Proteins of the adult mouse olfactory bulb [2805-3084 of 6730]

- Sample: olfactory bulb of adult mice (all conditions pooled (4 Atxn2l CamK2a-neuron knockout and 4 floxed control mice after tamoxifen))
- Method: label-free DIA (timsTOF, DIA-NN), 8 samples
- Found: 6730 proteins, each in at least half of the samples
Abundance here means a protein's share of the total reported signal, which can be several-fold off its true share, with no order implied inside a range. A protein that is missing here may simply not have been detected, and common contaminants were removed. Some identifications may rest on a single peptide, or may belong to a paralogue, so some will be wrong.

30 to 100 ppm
- ABCB1
- ABCB8
- ACADSB
- ADAM11
- ADCY2
- ADCY3
- AGFG2
- AGO1
- AIFM3
- AKAP10
- AKAP9
- AKT3
- ALDH1A2
- ALPL
- ANKRD28
- ANKRD46
- ANKRD63
- ANKS1A
- ANXA2
- APC
- APLP1
- ARF1
- ARHGEF1
- ARIH2
- ARL15
- ARL8A
- ASAH1
- ATP13A1
- ATP5IF1
- ATP6V1B1
- ATP9A
- ATXN10
- BBS2
- BCAS3
- BCKDHB
- BPNT2
- BRCC3
- C11orf96
- C1QL3
- CACNA1B
- CARMIL3
- CAVIN2
- CBARP
- CCDC22
- CCDC85C
- CDC16
- CDH11
- CELF5
- CES1
- CFAP418 Cilia- and flagella-associated protein 418 from Canis lupus
- CHGB
- CHID1
- CHMP1A
- CHMP6
- CLGN
- CLPB
- CLPTM1
- CNOT4
- COL4A2
- COL6A3
- COMMD9
- COPS7B
- CPNE7
- CRABP1
- CSRP2
- CTPS1
- CUEDC2
- CUTC
- CWC15
- DAAM2
- DAGLA
- DDX39A
- DGKD
- DGKZ
- DHRS11
- DNAJB14
- DNAJB2
- DNAJC16
- DNAJC7
- DNAL4
- DOCK9
- DRAP1
- DYNC2LI1
- EEFSEC
- EGR1
- EIF2B3
- EIF5B
- ENY2
- EPHA4
- EPS15
- ERO1A
- EXOC6B
- FAM171A2 Family with sequence similarity 171 member A2 from Macaca nemestrina
- FAM81A
- FBXO3
- FBXO41
- FDXR
- FHL2
- FN3KRP
- FNTB
- FRMD8
- FSD1L
- FYTTD1
- GAR1
- GCDH
- GCN1
- GFM1
- GFPT1
- GGA3
- GGCT
- GMPPB
- GOPC
- GORASP2
- GSPT2
- GUCY1A1
- HCN4
- HECTD1
- HOOK1
- HSPG2
- IBA57
- IGSF3
- IGSF9B
- INF2
- IQCB1
- ISCA1
- ITCH
- ITIH2
- JAKMIP2
- JUP
- KCNH7
- KCTD4
- KIDINS220 Kinase D-interacting substrate of 220 kDa from Macaca nemestrina
- KIFAP3
- KNG1
- KRR1
- LCLAT1
- LRRC73
- LYSMD1
- MAN2C1
- MAPK8IP1
- MARCHF5
- MARK4
- MARS1
- MAZ
- MCUR1
- MIA3
- MRPL20
- MTDH
- MTMR10
- MTREX
- MTX1
- MVB12B
- MYL9
- NCOA2
- NCSTN
- NDUFAF8
- NEDD4L
- NEO1
- NHSL2
- NKIRAS1
- NLGN2
- NOP10
- NOSIP
- NRP1
- NUDT5
- NUDT9
- NUP214
- NUP58
- OGFRL1
- PAM
- PAPSS1
- PCBD1
- PCDH7
- PDLIM5
- PDPR
- PEF1
- PEX5
- PGAM5
- PHF14
- PHLDB1
- PI4K2A
- PICK1
- PIKFYVE
- PKIA
- PKIG
- PLEKHA5
- PLXND1
- POLR2B
- POLR2F
- POLR2I
- PPFIA4
- PPIL4
- PRDX4
- PRPF3
- PRPF4B
- PRRC2A
- PRRC2C
- PSMG1
- PTPN1
- PTPRG
- PTRH1
- QRICH1
- QRSL1
- RAB11FIP2
- RAB22A
- RAB27B
- RAB31
- RAB3IP
- RAB4A
- RAB4B
- RALGAPB
- RBBP7
- RBBP9
- RBM12
- RBM17
- RBM22
- RIC8B
- RIT2
- RNF114
- RNF13
- RPS6KA3
- SCG3
- SCN1A
- SCN2B
- SEC63
- SERPINB6
- SF3B4
- SGPL1
- SH2D5
- SH3PXD2A
- SLC25A20
- SLC25A23
- SLC27A2
- SLC39A10
- SMARCA4
- SNTB1
- SORT1
- SPARCL1
- SPAST
- SPIRE1
- SPRYD4
- SRPRA
- SRSF6
- STX2
- SYAP1
- SYT17
- TAF15
- TBC1D24
- TBC1D7
- TCP11L1
- TIMM10B
- TJP2
- TMCC1
- Tmem163 Transmembrane protein 163 from Mesembrinibis cayennensis
- TMOD3
- TNFAIP8L3
- TNPO3
- TRA2A
- TRAPPC8
- TRIP12
- TRPS1
- TTC9B
- TUBAL3
- TUBGCP2
- TUBGCP3
- TXNRD1
- UBR1
- UBXN1
- UQCC2
- USP19
- VIP
- VPS13D
- VPS28
- WDFY3
- WTAP
- WWP1
- YES1
- ZMPSTE24
- ZNF330
- ZNF385B Zinc finger protein 385B isoform X9 from Pogona vitticeps